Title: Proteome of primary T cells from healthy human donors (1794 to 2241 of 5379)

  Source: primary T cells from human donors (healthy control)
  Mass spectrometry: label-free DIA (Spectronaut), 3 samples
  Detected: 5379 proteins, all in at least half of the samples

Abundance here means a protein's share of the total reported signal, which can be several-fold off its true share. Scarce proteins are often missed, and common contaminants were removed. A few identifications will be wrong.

Rank	Gene	Name	Amount (ppm)
1794	HMGCS1	Hydroxymethylglutaryl-CoA synthase, cytoplasmic	36
1795	TOR3A	Torsin-3A	36
1796	CGAS	Cyclic GMP-AMP synthase	36
1797	RNASEH2B	Ribonuclease H2 subunit B	36
1798	PRKCB	Protein kinase C beta type	35
1799	MOB3A	MOB kinase activator 3A	35
1800	FAM162A	Protein FAM162A	35
1801	PPM1A	Protein phosphatase 1A	35
1802	BNIP2	BCL2/adenovirus E1B 19 kDa protein-interacting protein 2	35
1803	SARS2	Serine--tRNA ligase, mitochondrial	35
1804	PPP1R8	Nuclear inhibitor of protein phosphatase 1	35
1805	MAPKAPK3	MAP kinase-activated protein kinase 3	35
1806	AKAP13	A-kinase anchor protein 13	35
1807	FAF1	FAS-associated factor 1	35
1808	STAT4	Signal transducer and activator of transcription 4	35
1809	CUL3	Cullin-3	35
1810	CUL2	Cullin-2	35
1811	LSM14A	Protein LSM14 homolog A	35
1812	TTC1	Tetratricopeptide repeat protein 1	35
1813	TSR1	Pre-rRNA-processing protein TSR1 homolog	35
1814	P0DOX7	Immunoglobulin kappa light chain	35
1815	BYSL	Bystin	35
1816	CMAS	N-acylneuraminate cytidylyltransferase	35
1817	WDHD1	WD repeat and HMG-box DNA-binding protein 1	35
1818	GET4	Golgi to ER traffic protein 4 homolog	35
1819	CNBP	CCHC-type zinc finger nucleic acid binding protein	35
1820	NXF1	Nuclear RNA export factor 1	35
1821	SIN3A	Paired amphipathic helix protein Sin3a	35
1822	MMS19	MMS19 nucleotide excision repair protein homolog	35
1823	PPP3R1	Calcineurin subunit B type 1	35
1824	MRPS27	Small ribosomal subunit protein mS27	35
1825	TRAPPC8	Trafficking protein particle complex subunit 8	35
1826	BCAS2	Pre-mRNA-splicing factor SPF27	35
1827	MECP2	Methyl-CpG-binding protein 2	35
1828	UCHL3	Ubiquitin carboxyl-terminal hydrolase isozyme L3	35
1829	CARHSP1	Calcium-regulated heat-stable protein 1	35
1830	RBM10	RNA-binding protein 10	35
1831	POLE3	DNA polymerase epsilon subunit 3	35
1832	CNOT1	CCR4-NOT transcription complex subunit 1	35
1833	FLOT2	Flotillin-2	35
1834	HLA-F	HLA class I histocompatibility antigen, alpha chain F	34
1835	GK	Glycerol kinase	34
1836	ACADS	Short-chain specific acyl-CoA dehydrogenase, mitochondrial	34
1837	ATG3	Ubiquitin-like-conjugating enzyme ATG3	34
1838	PIN4	Peptidyl-prolyl cis-trans isomerase NIMA-interacting 4	34
1839	SFXN3	Sideroflexin-3	34
1840	AP3S1	AP-3 complex subunit sigma-1	34
1841	DOCK9	Dedicator of cytokinesis protein 9	34
1842	UBA7	Ubiquitin-like modifier-activating enzyme 7	34
1843	CYTH1	Cytohesin-1	34
1844	CHMP1A	Charged multivesicular body protein 1a	34
1845	NUP214	Nuclear pore complex protein Nup214	34
1846	SAMSN1	SAM domain-containing protein SAMSN-1	34
1847	PRPS2	Ribose-phosphate pyrophosphokinase 2	34
1848	ADRM1	Proteasomal ubiquitin receptor ADRM1	34
1849	LIG1	DNA ligase 1	34
1850	ARFGAP2	ADP-ribosylation factor GTPase-activating protein 2	34
1851	HPGD	15-hydroxyprostaglandin dehydrogenase [NAD(+)]	34
1852	ADK	Adenosine kinase	34
1853	ANAPC5	Anaphase-promoting complex subunit 5	34
1854	AP3D1	AP-3 complex subunit delta-1	34
1855	GIMAP7	GTPase IMAP family member 7	34
1856	PLEKHO2	Pleckstrin homology domain-containing family O member 2	34
1857	KLC2	Kinesin light chain 2	34
1858	ASAH1	Acid ceramidase	34
1859	PTPRJ	Receptor-type tyrosine-protein phosphatase eta	34
1860	NUP88	Nuclear pore complex protein Nup88	34
1861	DLAT	Dihydrolipoyllysine-residue acetyltransferase component of pyruvate dehydrogenase complex, mitochondrial	34
1862	CDIPT	CDP-diacylglycerol--inositol 3-phosphatidyltransferase	34
1863	TRMT112	Multifunctional methyltransferase subunit TRM112-like protein	34
1864	OSBPL8	Oxysterol-binding protein-related protein 8	34
1865	GNPDA1	Glucosamine-6-phosphate deaminase 1	34
1866	RBM5	RNA-binding protein 5	34
1867	HNRNPH2	Heterogeneous nuclear ribonucleoprotein H2	34
1868	PDE12	2',5'-phosphodiesterase 12	34
1869	ACAD9	Complex I assembly factor ACAD9, mitochondrial	34
1870	MT-ATP8	ATP synthase F(0) complex subunit 8	34
1871	IFT25	Intraflagellar transport protein 25 homolog	33
1872	USP9X	Ubiquitin carboxyl-terminal hydrolase 9X	33
1873	GBE1	1,4-alpha-glucan-branching enzyme	33
1874	BAK1	Bcl-2 homologous antagonist/killer	33
1875	CUL4B	Cullin-4B	33
1876	ATL3	Atlastin-3	33
1877	ACAP2	Arf-GAP with coiled-coil, ANK repeat and PH domain-containing protein 2	33
1878	GPX1	Glutathione peroxidase 1	33
1879	ADAM10	Disintegrin and metalloproteinase domain-containing protein 10	33
1880	SAMM50	Sorting and assembly machinery component 50 homolog	33
1881	GPAT3	Glycerol-3-phosphate acyltransferase 3	33
1882	ACSL4	Long-chain-fatty-acid--CoA ligase 4	33
1883	FHOD1	FH1/FH2 domain-containing protein 1	33
1884	HMGCR	3-hydroxy-3-methylglutaryl-coenzyme A reductase	33
1885	MRPL38	Large ribosomal subunit protein mL38	33
1886	CAMK4	Calcium/calmodulin-dependent protein kinase type IV	33
1887	DNAJC2	DnaJ homolog subfamily C member 2	33
1888	C11orf68	UPF0696 protein C11orf68	33
1889	MSH6	DNA mismatch repair protein Msh6	33
1890	FXN	Frataxin, mitochondrial	33
1891	NRDC	Nardilysin	33
1892	GPR171	G-protein coupled receptor 171	33
1893	SMARCA4	SWI/SNF-related matrix-associated actin-dependent regulator of chromatin subfamily A member 4	33
1894	QTRT1	Queuine tRNA-ribosyltransferase catalytic subunit 1	33
1895	NUDT2	Bis(5'-nucleosyl)-tetraphosphatase [asymmetrical]	33
1896	PDCL3	Phosducin-like protein 3	33
1897	NUDCD2	NudC domain-containing protein 2	33
1898	STAT5B	Signal transducer and activator of transcription 5B	33
1899	RNASEH2C	Ribonuclease H2 subunit C	33
1900	LRCH4	Leucine-rich repeat and calponin homology domain-containing protein 4	33
1901	SUMF2	Inactive C-alpha-formylglycine-generating enzyme 2	33
1902	EIF2AK2	Interferon-induced, double-stranded RNA-activated protein kinase	33
1903	ITGAM	Integrin alpha-M	33
1904	IK	Protein Red	33
1905	PNKP	Bifunctional polynucleotide phosphatase/kinase	33
1906	ACOT1	Acyl-coenzyme A thioesterase 1	33
1907	NDUFB9	NADH dehydrogenase [ubiquinone] 1 beta subcomplex subunit 9	32
1908	CLPB	Mitochondrial disaggregase	32
1909	FXR1	RNA-binding protein FXR1	32
1910	SEC23IP	SEC23-interacting protein	32
1911	PAPSS1	Bifunctional 3'-phosphoadenosine 5'-phosphosulfate synthase 1	32
1912	MYO9B	Unconventional myosin-IXb	32
1913	NDUFB1	NADH dehydrogenase [ubiquinone] 1 beta subcomplex subunit 1	32
1914	YLPM1	YLP motif-containing protein 1	32
1915	CIP2A	Protein CIP2A	32
1916	HBS1L	HBS1-like protein	32
1917	DOCK11	Dedicator of cytokinesis protein 11	32
1918	CCDC47	PAT complex subunit CCDC47	32
1919	TMEM65	Transmembrane protein 65	32
1920	EMG1	Ribosomal RNA small subunit methyltransferase NEP1	32
1921	ZC3H18	Zinc finger CCCH domain-containing protein 18	32
1922	NUP35	Nucleoporin NUP35	32
1923	TAF4	Transcription initiation factor TFIID subunit 4	32
1924	MAN2B1	Lysosomal alpha-mannosidase	32
1925	UBAP2L	Ubiquitin-associated protein 2-like	32
1926	SYNE3	Nesprin-3	32
1927	GMEB2	Glucocorticoid modulatory element-binding protein 2	32
1928	DPP9	Dipeptidyl peptidase 9	32
1929	AOAH	Acyloxyacyl hydrolase	32
1930	TXLNA	Alpha-taxilin	32
1931	WDR44	WD repeat-containing protein 44	32
1932	OXA1L	Mitochondrial inner membrane protein OXA1L	32
1933	LAMTOR1	Ragulator complex protein LAMTOR1	32
1934	TSFM	Elongation factor Ts, mitochondrial	32
1935	HSPA14	Heat shock 70 kDa protein 14	32
1936	RRP1B	Ribosomal RNA processing protein 1 homolog B	32
1937	NUP85	Nuclear pore complex protein Nup85	32
1938	RER1	Protein RER1	32
1939	NUP107	Nuclear pore complex protein Nup107	32
1940	WNK1	Serine/threonine-protein kinase WNK1	32
1941	SELL	L-selectin	32
1942	PITRM1	Presequence protease, mitochondrial	31
1943	WDR3	WD repeat-containing protein 3	31
1944	RPP38	Ribonuclease P protein subunit p38	31
1945	AFG3L2	Mitochondrial inner membrane m-AAA protease component AFG3L2	31
1946	ACOT9	Acyl-coenzyme A thioesterase 9, mitochondrial	31
1947	CCDC88B	Coiled-coil domain-containing protein 88B	31
1948	CYC1	Cytochrome c1, heme protein, mitochondrial	31
1949	VPS4A	Vacuolar protein sorting-associated protein 4A	31
1950	POLR2B	DNA-directed RNA polymerase II subunit RPB2	31
1951	EMC2	ER membrane protein complex subunit 2	31
1952	KIF11	Kinesin-like protein KIF11	31
1953	MARK2	Serine/threonine-protein kinase MARK2	31
1954	BRI3BP	BRI3-binding protein	31
1955	BAG2	BAG family molecular chaperone regulator 2	31
1956	RTF2	Replication termination factor 2	31
1957	USP15	Ubiquitin carboxyl-terminal hydrolase 15	31
1958	ISG20L2	Interferon-stimulated 20 kDa exonuclease-like 2	31
1959	RAP1GDS1	Rap1 GTPase-GDP dissociation stimulator 1	31
1960	SAP30BP	SAP30-binding protein	31
1961	ABHD14B	Putative protein-lysine deacylase ABHD14B	31
1962	PTCD3	Small ribosomal subunit protein mS39	31
1963	YRDC	Threonylcarbamoyl-AMP synthase	31
1964	SLAMF1	Signaling lymphocytic activation molecule	31
1965	VAT1	Synaptic vesicle membrane protein VAT-1 homolog	31
1966	HELLS	Lymphoid-specific helicase	31
1967	IFI35	Interferon-induced 35 kDa protein	30
1968	RRP12	RRP12-like protein	30
1969	TNFAIP8	Tumor necrosis factor alpha-induced protein 8	30
1970	PDXK	Pyridoxal kinase	30
1971	MX1	Interferon-induced GTP-binding protein Mx1	30
1972	PRAF2	PRA1 family protein 2	30
1973	TAF5	Transcription initiation factor TFIID subunit 5	30
1974	RPL37A	Large ribosomal subunit protein eL43	30
1975	COA3	Cytochrome c oxidase assembly factor 3 homolog, mitochondrial	30
1976	OASL	2'-5'-oligoadenylate synthase-like protein	30
1977	SYNE2	Nesprin-2	30
1978	RAB29	Ras-related protein Rab-7L1	30
1979	ABI3	ABI gene family member 3	30
1980	NEK9	Serine/threonine-protein kinase Nek9	30
1981	PHPT1	14 kDa phosphohistidine phosphatase	30
1982	NDRG3	Protein NDRG3	30
1983	ATP7A	Copper-transporting ATPase 1	30
1984	REXO2	Oligoribonuclease, mitochondrial	30
1985	CCDC25	Coiled-coil domain-containing protein 25	30
1986	LRBA	Lipopolysaccharide-responsive and beige-like anchor protein	30
1987	TRAPPC4	Trafficking protein particle complex subunit 4	30
1988	GAK	Cyclin-G-associated kinase	30
1989	YTHDC1	YTH domain-containing protein 1	30
1990	GFM1	Elongation factor G, mitochondrial	30
1991	GLRX5	Glutaredoxin-related protein 5, mitochondrial	30
1992	SMARCA2	SWI/SNF-related matrix-associated actin-dependent regulator of chromatin subfamily A member 2	30
1993	USP4	Ubiquitin carboxyl-terminal hydrolase 4	30
1994	TMBIM1	Protein lifeguard 3	30
1995	SYMPK	Symplekin	30
1996	PTPN11	Tyrosine-protein phosphatase non-receptor type 11	30
1997	WDR18	WD repeat-containing protein 18	30
1998	NAA10	N-alpha-acetyltransferase 10	30
1999	NDUFA2	NADH dehydrogenase [ubiquinone] 1 alpha subcomplex subunit 2	30
2000	ATP6V1C1	V-type proton ATPase subunit C 1	30
2001	COX6B1	Cytochrome c oxidase subunit 6B1	30
2002	SRPK2	SRSF protein kinase 2	30
2003	DARS2	Aspartate--tRNA ligase, mitochondrial	30
2004	NDUFA3	NADH dehydrogenase [ubiquinone] 1 alpha subcomplex subunit 3	30
2005	SMARCD2	SWI/SNF-related matrix-associated actin-dependent regulator of chromatin subfamily D member 2	30
2006	NUDCD3	NudC domain-containing protein 3	30
2007	TRAM1	Translocating chain-associated membrane protein 1	30
2008	NDE1	Nuclear distribution protein nudE homolog 1	30
2009	PDLIM2	PDZ and LIM domain protein 2	30
2010	HGS	Hepatocyte growth factor-regulated tyrosine kinase substrate	29
2011	AARS2	Alanine--tRNA ligase, mitochondrial	29
2012	MOB4	MOB-like protein phocein	29
2013	DDX27	Probable ATP-dependent RNA helicase DDX27	29
2014	CHMP1B	Charged multivesicular body protein 1b	29
2015	BPGM	Bisphosphoglycerate mutase	29
2016	HDDC3	Guanosine-3',5'-bis(diphosphate) 3'-pyrophosphohydrolase MESH1	29
2017	MIER1	Mesoderm induction early response protein 1	29
2018	TRMT10C	tRNA methyltransferase 10 homolog C	29
2019	AKNA	Microtubule organization protein AKNA	29
2020	HINT2	Adenosine 5'-monophosphoramidase HINT2	29
2021	OTULIN	Ubiquitin thioesterase otulin	29
2022	PEX11B	Peroxisomal membrane protein 11B	29
2023	COA6	Cytochrome c oxidase assembly factor 6 homolog	29
2024	SEC16A	Protein transport protein Sec16A	29
2025	SEC63	Translocation protein SEC63 homolog	29
2026	STX4	Syntaxin-4	29
2027	ATP5MF	ATP synthase F(0) complex subunit f, mitochondrial	29
2028	NCOA5	Nuclear receptor coactivator 5	29
2029	CELF2	CUGBP Elav-like family member 2	29
2030	SPAG9	C-Jun-amino-terminal kinase-interacting protein 4	29
2031	ISG15	Ubiquitin-like protein ISG15	29
2032	NUP133	Nuclear pore complex protein Nup133	29
2033	MAP2K4	Dual specificity mitogen-activated protein kinase kinase 4	29
2034	TUBB6	Tubulin beta-6 chain	29
2035	SLFN11	Schlafen family member 11	29
2036	GSK3B	Glycogen synthase kinase-3 beta	29
2037	HDHD5	Haloacid dehalogenase-like hydrolase domain-containing 5	29
2038	UBXN4	UBX domain-containing protein 4	29
2039	KPNA1	Importin subunit alpha-5	29
2040	FTSJ3	pre-rRNA 2'-O-ribose RNA methyltransferase FTSJ3	29
2041	LACTB	Serine beta-lactamase-like protein LACTB, mitochondrial	29
2042	PARP4	Protein mono-ADP-ribosyltransferase PARP4	28
2043	IPO9	Importin-9	28
2044	PIN1	Peptidyl-prolyl cis-trans isomerase NIMA-interacting 1	28
2045	NSDHL	Sterol-4-alpha-carboxylate 3-dehydrogenase, decarboxylating	28
2046	NIFK	MKI67 FHA domain-interacting nucleolar phosphoprotein	28
2047	SKIC8	Superkiller complex protein 8	28
2048	MFAP1	Microfibrillar-associated protein 1	28
2049	CHDH	Choline dehydrogenase, mitochondrial	28
2050	ZW10	Centromere/kinetochore protein zw10 homolog	28
2051	AGAP2	Arf-GAP with GTPase, ANK repeat and PH domain-containing protein 2	28
2052	RAD54L2	Helicase ARIP4	28
2053	H2AX	Histone H2AX	28
2054	PAF1	RNA polymerase II-associated factor 1 homolog	28
2055	DERL1	Derlin-1	28
2056	PTK2B	Protein-tyrosine kinase 2-beta	28
2057	BTN3A2	Butyrophilin subfamily 3 member A2	28
2058	PARN	Poly(A)-specific ribonuclease PARN	28
2059	FAM32A	Protein FAM32A	28
2060	TXNL4A	Thioredoxin-like protein 4A	28
2061	NUDT3	Diphosphoinositol polyphosphate phosphohydrolase 1	28
2062	CTDP1	RNA polymerase II subunit A C-terminal domain phosphatase	28
2063	ABR	Active breakpoint cluster region-related protein	28
2064	HTATIP2	Protein HTATIP2	28
2065	SBDS	Ribosome maturation protein SBDS	28
2066	WTAP	Pre-mRNA-splicing regulator WTAP	28
2067	TMED7	Transmembrane emp24 domain-containing protein 7	28
2068	CCZ1B/CCZ1	Vacuolar fusion protein CCZ1 homolog B	28
2069	CUTC	Copper homeostasis protein cutC homolog	28
2070	THOC1	THO complex subunit 1	28
2071	MCMBP	Mini-chromosome maintenance complex-binding protein	28
2072	COPS8	COP9 signalosome complex subunit 8	28
2073	GYG1	Glycogenin-1	28
2074	LZIC	Protein LZIC	28
2075	PPP2R5D	Serine/threonine-protein phosphatase 2A 56 kDa regulatory subunit delta isoform	28
2076	GUK1	Guanylate kinase	28
2077	ATP13A1	Endoplasmic reticulum transmembrane helix translocase	28
2078	HERC4	Probable E3 ubiquitin-protein ligase HERC4	28
2079	WBP2	WW domain-binding protein 2	28
2080	RAE1	mRNA export factor RAE1	28
2081	PSTPIP1	Proline-serine-threonine phosphatase-interacting protein 1	28
2082	VMA21	Vacuolar ATPase assembly integral membrane protein VMA21	28
2083	ARL3	ADP-ribosylation factor-like protein 3	28
2084	APOE	Apolipoprotein E	28
2085	BZW2	eIF5-mimic protein 1	28
2086	ABCF2	ATP-binding cassette sub-family F member 2	28
2087	RAB11FIP1	Rab11 family-interacting protein 1	28
2088	FRYL	Protein furry homolog-like	28
2089	GATAD2A	Transcriptional repressor p66-alpha	27
2090	FSCN1	Fascin	27
2091	GTF2F1	General transcription factor IIF subunit 1	27
2092	SCPEP1	Retinoid-inducible serine carboxypeptidase	27
2093	WDR5	WD repeat-containing protein 5	27
2094	BCL11B	B-cell lymphoma/leukemia 11B	27
2095	ECPAS	Proteasome adapter and scaffold protein ECM29	27
2096	PRKAA1	5'-AMP-activated protein kinase catalytic subunit alpha-1	27
2097	GTF2F2	General transcription factor IIF subunit 2	27
2098	CYLD	Ubiquitin carboxyl-terminal hydrolase CYLD	27
2099	SERPINB8	Serpin B8	27
2100	SCRIB	Protein scribble homolog	27
2101	PNPT1	Polyribonucleotide nucleotidyltransferase 1, mitochondrial	27
2102	TM9SF2	Transmembrane 9 superfamily member 2	27
2103	BNIP1	Vesicle transport protein SEC20	27
2104	UBE2O	(E3-independent) E2 ubiquitin-conjugating enzyme	27
2105	METAP1	Methionine aminopeptidase 1	27
2106	ARMT1	Damage-control phosphatase ARMT1	27
2107	ACSL5	Long-chain-fatty-acid--CoA ligase 5	27
2108	PPP6R3	Serine/threonine-protein phosphatase 6 regulatory subunit 3	27
2109	GGT1	Glutathione hydrolase 1 proenzyme	27
2110	TBC1D15	TBC1 domain family member 15	27
2111	LGALS8	Galectin-8	27
2112	COLGALT1	Procollagen galactosyltransferase 1	27
2113	PUM1	Pumilio homolog 1	27
2114	GTPBP1	GTP-binding protein 1	27
2115	OSGEP	tRNA N6-adenosine threonylcarbamoyltransferase	27
2116	HLA-H	Putative HLA class I histocompatibility antigen, alpha chain H	27
2117	TBC1D5	TBC1 domain family member 5	27
2118	PAPOLA	Poly(A) polymerase alpha	27
2119	XAB2	Pre-mRNA-splicing factor SYF1	27
2120	NDUFB5	NADH dehydrogenase [ubiquinone] 1 beta subcomplex subunit 5, mitochondrial	27
2121	EML3	Echinoderm microtubule-associated protein-like 3	27
2122	GNB1	Guanine nucleotide-binding protein G(I)/G(S)/G(T) subunit beta-1	27
2123	THOC6	THO complex subunit 6	27
2124	PPP2R5C	Serine/threonine-protein phosphatase 2A 56 kDa regulatory subunit gamma isoform	27
2125	NUP37	Nucleoporin Nup37	27
2126	RNASET2	Ribonuclease T2	27
2127	FIP1L1	Pre-mRNA 3'-end-processing factor FIP1	27
2128	FMR1	Fragile X messenger ribonucleoprotein 1	27
2129	SUPT4H1	Transcription elongation factor SPT4	27
2130	FTO	Alpha-ketoglutarate-dependent dioxygenase FTO	27
2131	USP10	Ubiquitin carboxyl-terminal hydrolase 10	27
2132	SAMD9	Sterile alpha motif domain-containing protein 9	27
2133	CAMK2D	Calcium/calmodulin-dependent protein kinase type II subunit delta	27
2134	TBRG4	FAST kinase domain-containing protein 4	26
2135	NT5DC1	5'-nucleotidase domain-containing protein 1	26
2136	RCN1	Reticulocalbin-1	26
2137	NUP160	Nuclear pore complex protein Nup160	26
2138	YIPF5	Protein YIPF5	26
2139	MRPL24	Large ribosomal subunit protein uL24m	26
2140	BOP1	Ribosome biogenesis protein BOP1	26
2141	AP1G1	AP-1 complex subunit gamma-1	26
2142	RBM15	RNA-binding protein 15	26
2143	PUS1	Pseudouridylate synthase 1 homolog	26
2144	IRF4	Interferon regulatory factor 4	26
2145	CARD11	Caspase recruitment domain-containing protein 11	26
2146	APOBEC3B	DNA dC->dU-editing enzyme APOBEC-3B	26
2147	UBR7	Putative E3 ubiquitin-protein ligase UBR7	26
2148	BLVRB	Flavin reductase (NADPH)	26
2149	AMPD2	AMP deaminase 2	26
2150	ZMPSTE24	CAAX prenyl protease 1 homolog	26
2151	CHLSN	Protein cholesin	26
2152	DNAJA3	DnaJ homolog subfamily A member 3, mitochondrial	26
2153	DDI2	Protein DDI1 homolog 2	26
2154	THOC3	THO complex subunit 3	26
2155	NCLN	BOS complex subunit NCLN	26
2156	RNASEH2A	Ribonuclease H2 subunit A	26
2157	MRPL50	Large ribosomal subunit protein mL50	26
2158	SH3GL1	Endophilin-A2	26
2159	TAF15	TATA-binding protein-associated factor 2N	26
2160	BUD31	Protein BUD31 homolog	26
2161	SBNO1	Protein strawberry notch homolog 1	26
2162	AHCYL1	S-adenosylhomocysteine hydrolase-like protein 1	26
2163	NCBP3	Nuclear cap-binding protein subunit 3	26
2164	NELFA	Negative elongation factor A	26
2165	ERMP1	Endoplasmic reticulum metallopeptidase 1	25
2166	CWC15	Spliceosome-associated protein CWC15 homolog	25
2167	CRELD2	Protein disulfide isomerase CRELD2	25
2168	OSBPL3	Oxysterol-binding protein-related protein 3	25
2169	ARAF	Serine/threonine-protein kinase A-Raf	25
2170	FKBP15	FK506-binding protein 15	25
2171	NCBP2	Nuclear cap-binding protein subunit 2	25
2172	LARP4B	La-related protein 4B	25
2173	IWS1	Protein IWS1 homolog	25
2174	GLMN	Glomulin	25
2175	MRI1	Methylthioribose-1-phosphate isomerase	25
2176	MGST3	Glutathione S-transferase 3, mitochondrial	25
2177	JAK1	Tyrosine-protein kinase JAK1	25
2178	QNG1	Queuosine 5'-phosphate N-glycosylase/hydrolase	25
2179	DHODH	Dihydroorotate dehydrogenase (quinone), mitochondrial	25
2180	RASA2	Ras GTPase-activating protein 2	25
2181	TEX264	Testis-expressed protein 264	25
2182	PDHX	Pyruvate dehydrogenase protein X component, mitochondrial	25
2183	BRIX1	Ribosome biogenesis protein BRX1 homolog	25
2184	INTS13	Integrator complex subunit 13	25
2185	CTSW	Cathepsin W	25
2186	USP47	Ubiquitin carboxyl-terminal hydrolase 47	25
2187	TK1	Thymidine kinase, cytosolic	25
2188	SMAD3	Mothers against decapentaplegic homolog 3	25
2189	NOSIP	Nitric oxide synthase-interacting protein	25
2190	FBXO6	F-box only protein 6	25
2191	NUP62	Nuclear pore glycoprotein p62	25
2192	EEFSEC	Selenocysteine-specific elongation factor	25
2193	GBF1	Golgi-specific brefeldin A-resistance guanine nucleotide exchange factor 1	25
2194	CTNNBL1	Beta-catenin-like protein 1	25
2195	ARHGAP17	Rho GTPase-activating protein 17	25
2196	POLR2C	DNA-directed RNA polymerase II subunit RPB3	25
2197	PGM2L1	Glucose 1,6-bisphosphate synthase	25
2198	USP24	Ubiquitin carboxyl-terminal hydrolase 24	25
2199	CYB5R1	NADH-cytochrome b5 reductase 1	25
2200	PAFAH1B2	Platelet-activating factor acetylhydrolase IB subunit alpha2	25
2201	LARP7	La-related protein 7	25
2202	SGTB	Small glutamine-rich tetratricopeptide repeat-containing protein beta	25
2203	GNL1	Guanine nucleotide-binding protein-like 1	25
2204	CARM1	Histone-arginine methyltransferase CARM1	25
2205	CLPTM1	Putative lipid scramblase CLPTM1	25
2206	IKBKB	Inhibitor of nuclear factor kappa-B kinase subunit beta	25
2207	DCTN4	Dynactin subunit 4	25
2208	HDAC2	Histone deacetylase 2	25
2209	NUDT16	U8 snoRNA-decapping enzyme	25
2210	ADPRS	ADP-ribosylhydrolase ARH3	25
2211	PAFAH1B3	Platelet-activating factor acetylhydrolase IB subunit alpha1	25
2212	EIF4EBP1	Eukaryotic translation initiation factor 4E-binding protein 1	25
2213	CHP1	Calcineurin B homologous protein 1	25
2214	YY1	Transcriptional repressor protein YY1	25
2215	NRBP1	Nuclear receptor-binding protein	25
2216	CMC2	COX assembly mitochondrial protein 2 homolog	25
2217	ZFR	Zinc finger RNA-binding protein	25
2218	GSTM1	Glutathione S-transferase Mu 1	25
2219	ZPR1	Zinc finger protein ZPR1	25
2220	PECAM1	Platelet endothelial cell adhesion molecule	25
2221	DRAP1	Dr1-associated corepressor	25
2222	TSC22D4	TSC22 domain family protein 4	25
2223	PQBP1	Polyglutamine-binding protein 1	24
2224	CLIP1	CAP-Gly domain-containing linker protein 1	24
2225	GM2A	Ganglioside GM2 activator	24
2226	RIPOR2	Rho family-interacting cell polarization regulator 2	24
2227	PPM1B	Protein phosphatase 1B	24
2228	SF3B5	Splicing factor 3B subunit 5	24
2229	RABGGTA	Geranylgeranyl transferase type-2 subunit alpha	24
2230	GNL3	Guanine nucleotide-binding protein-like 3	24
2231	IGBP1	Immunoglobulin-binding protein 1	24
2232	RASSF5	Ras association domain-containing protein 5	24
2233	NDUFAF2	NADH dehydrogenase [ubiquinone] 1 alpha subcomplex assembly factor 2	24
2234	DNAJC3	DnaJ homolog subfamily C member 3	24
2235	MRPL1	Large ribosomal subunit protein uL1m	24
2236	ATAD3B	ATPase family AAA domain-containing protein 3B	24
2237	VPS36	Vacuolar protein-sorting-associated protein 36	24
2238	CBX5	Chromobox protein homolog 5	24
2239	EFL1	Elongation factor-like GTPase 1	24
2240	GAPVD1	GTPase-activating protein and VPS9 domain-containing protein 1	24
2241	SMS	Spermine synthase	24